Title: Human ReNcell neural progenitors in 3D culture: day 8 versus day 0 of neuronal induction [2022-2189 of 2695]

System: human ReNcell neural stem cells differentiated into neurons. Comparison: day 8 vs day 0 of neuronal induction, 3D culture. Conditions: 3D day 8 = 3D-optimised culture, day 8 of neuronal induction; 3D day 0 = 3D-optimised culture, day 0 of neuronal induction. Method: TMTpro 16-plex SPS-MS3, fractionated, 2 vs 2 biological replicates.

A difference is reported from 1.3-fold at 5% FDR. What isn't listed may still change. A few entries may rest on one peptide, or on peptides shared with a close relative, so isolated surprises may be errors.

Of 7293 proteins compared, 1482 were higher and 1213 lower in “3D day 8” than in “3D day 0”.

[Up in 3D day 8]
Gene	Accession	Description	Factor	Consistent replicates	q
PLAAT3	P53816	Phospholipase A and acyltransferase 3	1.5-fold	2/2	0.01
TSC2	P49815	Tuberin	1.5-fold	2/2	0.01
ADAMTS15	Q8TE58	A disintegrin and metalloproteinase with thrombospondin motifs 15	1.5-fold	2/2	0.04
PCCA	P05165	Propionyl-CoA carboxylase alpha chain, mitochondrial	1.5-fold	2/2	0.04
PEX12	O00623	Peroxisome assembly protein 12	1.5-fold	2/2	0.01
GNG5	P63218	Guanine nucleotide-binding protein G(I)/G(S)/G(O) subunit gamma-5	1.5-fold	2/2	0.02
CBR4	Q8N4T8	3-oxoacyl-[acyl-carrier-protein] reductase	1.5-fold	2/2	0.03
MTARC1	Q5VT66	Mitochondrial amidoxime-reducing component 1	1.5-fold	2/2	0.01
SEPTIN2	Q15019	Septin-2	1.5-fold	2/2	0.02
RETSAT	Q6NUM9	All-trans-retinol 13,14-reductase	1.5-fold	2/2	0.01
CDIPT	O14735	CDP-diacylglycerol--inositol 3-phosphatidyltransferase	1.5-fold	2/2	0.03
PCYOX1	Q9UHG3	Prenylcysteine oxidase 1	1.5-fold	2/2	0.01
RAPGEF2	Q9Y4G8	Rap guanine nucleotide exchange factor 2	1.5-fold	2/2	0.01
MBLAC2	Q68D91	Acyl-coenzyme A thioesterase MBLAC2	1.5-fold	2/2	0.02
SFXN3	Q9BWM7	Sideroflexin-3	1.5-fold	2/2	0.02
PIKFYVE	Q9Y2I7	1-phosphatidylinositol 3-phosphate 5-kinase	1.5-fold	2/2	0.02
PDHB	P11177	Pyruvate dehydrogenase E1 component subunit beta, mitochondrial	1.5-fold	2/2	0.03
SLC39A11	Q8N1S5	Zinc transporter ZIP11	1.5-fold	2/2	0.03
SHFL	Q9NUL5	Shiftless antiviral inhibitor of ribosomal frameshifting protein	1.5-fold	2/2	0.02
PIP4P1	Q86T03	Type 1 phosphatidylinositol 4,5-bisphosphate 4-phosphatase	1.5-fold	2/2	0.02
SAMM50	Q9Y512	Sorting and assembly machinery component 50 homolog	1.5-fold	2/2	0.03
TYK2	P29597	Non-receptor tyrosine-protein kinase TYK2	1.5-fold	2/2	0.01
FPGT	O14772	Fucose-1-phosphate guanylyltransferase	1.5-fold	2/2	0.02
MAPK7	Q13164	Mitogen-activated protein kinase 7	1.5-fold	2/2	0.02
VPS8	Q8N3P4	Vacuolar protein sorting-associated protein 8 homolog	1.5-fold	2/2	0.01
ARHGAP35	Q9NRY4	Rho GTPase-activating protein 35	1.5-fold	2/2	0.02
ACOX3	O15254	Peroxisomal acyl-coenzyme A oxidase 3	1.5-fold	2/2	0.03
ABCD3	P28288	ATP-binding cassette sub-family D member 3	1.5-fold	2/2	0.02
CYBC1	Q9BQA9	Cytochrome b-245 chaperone 1	1.5-fold	2/2	0.03
STAT3	P40763	Signal transducer and activator of transcription 3	1.5-fold	2/2	0.01
NF1	P21359	Neurofibromin	1.5-fold	2/2	0.02
HERC1	Q15751	Probable E3 ubiquitin-protein ligase HERC1	1.5-fold	2/2	0.01
RALBP1	Q15311	RalA-binding protein 1	1.5-fold	2/2	0.02
OGA	O60502	Protein O-GlcNAcase	1.5-fold	2/2	0.01
PROM1	O43490	Prominin-1	1.5-fold	2/2	0.02
MAST3	O60307	Microtubule-associated serine/threonine-protein kinase 3	1.5-fold	2/2	0.02
IFT172	Q9UG01	Intraflagellar transport protein 172 homolog	1.5-fold	2/2	0.01
PHF20L1	A8MW92	PHD finger protein 20-like protein 1	1.5-fold	2/2	0.02
MAPK1	P28482	Mitogen-activated protein kinase 1	1.5-fold	2/2	0.01
DCAF8	Q5TAQ9	DDB1- and CUL4-associated factor 8	1.5-fold	2/2	0.01
SEPTIN4	O43236	Septin-4	1.5-fold	2/2	0.02
ZFYVE27	Q5T4F4	Protrudin	1.5-fold	2/2	0.03
LARS2	Q15031	Leucine--tRNA ligase, mitochondrial	1.5-fold	2/2	0.04
LPCAT3	Q6P1A2	Lysophospholipid acyltransferase 5	1.5-fold	2/2	0.04
PELO	Q9BRX2	Protein pelota homolog	1.5-fold	2/2	0.01
SBF1	O95248	Myotubularin-related protein 5	1.5-fold	2/2	0.02
DIP2B	Q9P265	Disco-interacting protein 2 homolog B	1.5-fold	2/2	0.01
WDR47	O94967	WD repeat-containing protein 47	1.5-fold	2/2	0.03
ZNF592	Q92610	Zinc finger protein 592	1.5-fold	2/2	0.02
RAB35	Q15286	Ras-related protein Rab-35	1.5-fold	2/2	0.01
DYNC1LI2	O43237	Cytoplasmic dynein 1 light intermediate chain 2	1.5-fold	2/2	0.05
ODR4	Q5SWX8	Protein odr-4 homolog	1.5-fold	2/2	0.03
GPD2	P43304	Glycerol-3-phosphate dehydrogenase, mitochondrial	1.5-fold	2/2	0.01
WDR19	Q8NEZ3	WD repeat-containing protein 19	1.5-fold	2/2	0.02
ACBD5	Q5T8D3	Acyl-CoA-binding domain-containing protein 5	1.5-fold	2/2	0.02
ABCB6	Q9NP58	ATP-binding cassette sub-family B member 6	1.5-fold	2/2	0.02
TSC22D4	Q9Y3Q8	TSC22 domain family protein 4	1.5-fold	2/2	0.01
PTEN	P60484	Phosphatidylinositol 3,4,5-trisphosphate 3-phosphatase and dual-specificity protein phosphatase PTEN	1.5-fold	2/2	0.02
RAP1GAP	P47736	Rap1 GTPase-activating protein 1	1.5-fold	2/2	0.03
USP46	P62068	Ubiquitin carboxyl-terminal hydrolase 46	1.5-fold	2/2	0.01
CANX	P27824	Calnexin	1.5-fold	2/2	0.01
TTYH3	Q9C0H2	Protein tweety homolog 3	1.5-fold	2/2	0.02
RHEB	Q15382	GTP-binding protein Rheb	1.5-fold	2/2	0.02
APBB1	O00213	Amyloid beta precursor protein binding family B member 1	1.5-fold	2/2	0.02
CP	P00450	Ceruloplasmin	1.5-fold	2/2	0.04
ANKRD13A	Q8IZ07	Ankyrin repeat domain-containing protein 13A	1.5-fold	2/2	0.03
KLHL22	Q53GT1	Kelch-like protein 22	1.5-fold	2/2	0.02
ECH1	Q13011	Delta(3,5)-Delta(2,4)-dienoyl-CoA isomerase, mitochondrial	1.5-fold	2/2	0.02
DYNC1H1	Q14204	Cytoplasmic dynein 1 heavy chain 1	1.5-fold	2/2	0.01
SAP30L	Q9HAJ7	Histone deacetylase complex subunit SAP30L	1.5-fold	2/2	0.03
PDHA1	P08559	Pyruvate dehydrogenase E1 component subunit alpha, somatic form, mitochondrial	1.5-fold	2/2	0.01
UBTD1	Q9HAC8	Ubiquitin domain-containing protein 1	1.5-fold	2/2	0.04
WDFY3	Q8IZQ1	WD repeat and FYVE domain-containing protein 3	1.5-fold	2/2	0.03
KLHL5	Q96PQ7	Kelch-like protein 5	1.5-fold	2/2	0.04
ERP29	P30040	Endoplasmic reticulum resident protein 29	1.5-fold	2/2	0.02
SLC5A6	Q9Y289	Sodium-dependent multivitamin transporter	1.5-fold	2/2	0.04
TNKS	O95271	Poly [ADP-ribose] polymerase tankyrase-1	1.5-fold	2/2	0.02
CBR1	P16152	Carbonyl reductase [NADPH] 1	1.5-fold	2/2	0.01
PFKFB2	O60825	6-phosphofructo-2-kinase/fructose-2,6-bisphosphatase 2	1.5-fold	2/2	0.04
SYNM	O15061	Synemin	1.5-fold	2/2	0.03
IFT52	Q9Y366	Intraflagellar transport protein 52 homolog	1.5-fold	2/2	0.04
RAB5C	P51148	Ras-related protein Rab-5C	1.5-fold	2/2	0.02
MTCH1	Q9NZJ7	Mitochondrial carrier homolog 1	1.5-fold	2/2	0.04
MCCC2	Q9HCC0	Methylcrotonoyl-CoA carboxylase beta chain, mitochondrial	1.5-fold	2/2	0.02

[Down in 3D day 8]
Symbol	Accession	Protein	Factor	Consistent replicates	q
NSL1	Q96IY1	Kinetochore-associated protein NSL1 homolog	1.4-fold	2/2	0.02
MACF1	Q9UPN3	Microtubule-actin cross-linking factor 1, isoforms 1/2/3/4/5	1.4-fold	2/2	0.02
COL6A2	P12110	Collagen alpha-2(VI) chain	1.4-fold	2/2	0.04
EEF2	P13639	Elongation factor 2	1.4-fold	2/2	0.03
RPA3	P35244	Replication protein A 14 kDa subunit	1.4-fold	2/2	0.04
STAU1	O95793	Double-stranded RNA-binding protein Staufen homolog 1	1.4-fold	2/2	0.03
NHSL1	Q5SYE7	NHS-like protein 1	1.4-fold	2/2	0.03
CCT8	P50990	T-complex protein 1 subunit theta	1.4-fold	2/2	0.02
RPL37	P61927	Large ribosomal subunit protein eL37	1.4-fold	2/2	0.05
XRCC5	P13010	X-ray repair cross-complementing protein 5	1.4-fold	2/2	0.02
DDX54	Q8TDD1	ATP-dependent RNA helicase DDX54	1.4-fold	2/2	0.03
ZFR	Q96KR1	Zinc finger RNA-binding protein	1.4-fold	2/2	0.02
MDP1	Q86V88	Magnesium-dependent phosphatase 1	1.4-fold	2/2	0.03
BOLA2	Q9H3K6	BolA-like protein 2	1.4-fold	2/2	0.05
CDC42EP1	Q00587	Cdc42 effector protein 1	1.4-fold	2/2	0.03
DPH1	Q9BZG8	2-(3-amino-3-carboxypropyl)histidine synthase subunit 1	1.4-fold	2/2	0.03
DPH7	Q9BTV6	Diphthine methyltransferase	1.4-fold	2/2	0.02
NOC3L	Q8WTT2	Nucleolar complex protein 3 homolog	1.4-fold	2/2	0.02
NSD2	O96028	Histone-lysine N-methyltransferase NSD2	1.4-fold	2/2	0.03
CLTA	P09496	Clathrin light chain A	1.4-fold	2/2	0.04
PATZ1	Q9HBE1	POZ-, AT hook-, and zinc finger-containing protein 1	1.4-fold	2/2	0.02
ASS1	P00966	Argininosuccinate synthase	1.4-fold	2/2	0.03
BACC1	Q8IXM2	BPTF-associated chromatin complex component 1	1.4-fold	2/2	0.05
SYNCRIP	O60506	Heterogeneous nuclear ribonucleoprotein Q	1.4-fold	2/2	0.02
ZNF8	P17098	Zinc finger protein 8	1.4-fold	2/2	0.02
PSIP1	O75475	PC4 and SFRS1-interacting protein	1.4-fold	2/2	0.04
MRPS14	O60783	Small ribosomal subunit protein uS14m	1.4-fold	2/2	0.04
RPL19	P84098	Large ribosomal subunit protein eL19	1.4-fold	2/2	0.03
DRG1	Q9Y295	Developmentally-regulated GTP-binding protein 1	1.4-fold	2/2	0.02
SRSF11	Q05519	Serine/arginine-rich splicing factor 11	1.4-fold	2/2	0.04
LSM5	Q9Y4Y9	U6 snRNA-associated Sm-like protein LSm5	1.4-fold	2/2	0.03
MBD3	O95983	Methyl-CpG-binding domain protein 3	1.4-fold	2/2	0.04
HCCS	P53701	Holocytochrome c-type synthase	1.4-fold	2/2	0.03
PAPOLA	P51003	Poly(A) polymerase alpha	1.4-fold	2/2	0.02
RRN3	Q9NYV6	RNA polymerase I-specific transcription initiation factor RRN3	1.4-fold	2/2	0.04
DDX27	Q96GQ7	Probable ATP-dependent RNA helicase DDX27	1.4-fold	2/2	0.02
NUP37	Q8NFH4	Nucleoporin Nup37	1.4-fold	2/2	0.03
PNMA8A	Q86V59	Paraneoplastic antigen-like protein 8A	1.4-fold	2/2	0.05
TRMT6	Q9UJA5	tRNA (adenine(58)-N(1))-methyltransferase non-catalytic subunit TRM6	1.4-fold	2/2	0.02
PLOD3	O60568	Multifunctional procollagen lysine hydroxylase and glycosyltransferase LH3	1.4-fold	2/2	0.03
SLC11A2	P49281	Natural resistance-associated macrophage protein 2	1.4-fold	2/2	0.05
NUDT5	Q9UKK9	ADP-sugar pyrophosphatase	1.4-fold	2/2	0.02
S100A11	P31949	Protein S100-A11	1.4-fold	2/2	0.03
APTX	Q7Z2E3	Aprataxin	1.4-fold	2/2	0.04
BPTF	Q12830	Nucleosome-remodeling factor subunit BPTF	1.4-fold	2/2	0.02
RPGRIP1L	Q68CZ1	Protein fantom	1.4-fold	2/2	0.04
SP3	Q02447	Transcription factor Sp3	1.4-fold	2/2	0.02
PAIP1	Q9H074	Polyadenylate-binding protein-interacting protein 1	1.4-fold	2/2	0.05
ABITRAM	Q9NX38	Protein Abitram	1.4-fold	2/2	0.04
ARFIP1	P53367	Arfaptin-1	1.4-fold	2/2	0.03
PDCD4	Q53EL6	Programmed cell death protein 4	1.4-fold	2/2	0.04
NAMPT	P43490	Nicotinamide phosphoribosyltransferase	1.4-fold	2/2	0.03
PPAN	Q9NQ55	Suppressor of SWI4 1 homolog	1.4-fold	2/2	0.02
CPSF4	O95639	Cleavage and polyadenylation specificity factor subunit 4	1.4-fold	2/2	0.03
CARS1	P49589	Cysteine--tRNA ligase, cytoplasmic	1.4-fold	2/2	0.02
BIN3	Q9NQY0	Bridging integrator 3	1.4-fold	2/2	0.03
CWF19L2	Q2TBE0	CWF19-like protein 2	1.4-fold	2/2	0.05
BID	P55957	BH3-interacting domain death agonist	1.4-fold	2/2	0.02
GPX8	Q8TED1	Probable glutathione peroxidase 8	1.4-fold	2/2	0.04
ZNF182	P17025	Zinc finger protein 182	1.4-fold	2/2	0.02
GGNBP2	Q9H3C7	Gametogenetin-binding protein 2	1.4-fold	2/2	0.03
SCARB1	Q8WTV0	Scavenger receptor class B member 1	1.4-fold	2/2	0.02
MTA1	Q13330	Metastasis-associated protein MTA1	1.4-fold	2/2	0.04
YLPM1	P49750	YLP motif-containing protein 1	1.4-fold	2/2	0.03
DDX5	P17844	Probable ATP-dependent RNA helicase DDX5	1.4-fold	2/2	0.03
ARNT2	Q9HBZ2	Aryl hydrocarbon receptor nuclear translocator 2	1.4-fold	2/2	0.03
PPP4R2	Q9NY27	Serine/threonine-protein phosphatase 4 regulatory subunit 2	1.4-fold	2/2	0.02
TOP1	P11387	DNA topoisomerase 1	1.4-fold	2/2	0.04
MGA	Q8IWI9	MAX gene-associated protein	1.4-fold	2/2	0.03
BTF3L4	Q96K17	Transcription factor BTF3 homolog 4	1.4-fold	2/2	0.03
RPLP0	P05388	Large ribosomal subunit protein uL10	1.4-fold	2/2	0.04
LEO1	Q8WVC0	RNA polymerase-associated protein LEO1	1.4-fold	2/2	0.02
FKBP14	Q9NWM8	Peptidyl-prolyl cis-trans isomerase FKBP14	1.4-fold	2/2	0.02
DPCD	Q9BVM2	Protein DPCD	1.4-fold	2/2	0.02
HCFC1	P51610	Host cell factor 1	1.4-fold	2/2	0.04
POLR2J	P52435	DNA-directed RNA polymerase II subunit RPB11-a	1.4-fold	2/2	0.05
SEC16A	O15027	Protein transport protein Sec16A	1.4-fold	2/2	0.03
NUDCD3	Q8IVD9	NudC domain-containing protein 3	1.4-fold	2/2	0.03
KANK1	Q14678	KN motif and ankyrin repeat domain-containing protein 1	1.4-fold	2/2	0.03
LIG4	P49917	DNA ligase 4	1.4-fold	2/2	0.03
USP7	Q93009	Ubiquitin carboxyl-terminal hydrolase 7	1.4-fold	2/2	0.02
ZMYND8	Q9ULU4	MYND-type zinc finger-containing chromatin reader ZMYND8	1.4-fold	2/2	0.05
NIT2	Q9NQR4	Omega-amidase NIT2	1.4-fold	2/2	0.02
ITPA	Q9BY32	Inosine triphosphate pyrophosphatase	1.4-fold	2/2	0.02